# Hordeum vulgare LOC123444041 (Ribokinase)

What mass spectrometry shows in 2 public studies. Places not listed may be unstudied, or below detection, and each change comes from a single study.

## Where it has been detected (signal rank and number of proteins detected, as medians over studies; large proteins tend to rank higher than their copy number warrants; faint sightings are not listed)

root  no. 910 of 1900 (1 study)
shoot  no. 960 of 1800 (1 study)
root tip  no. 2500 of 3900 (1 study)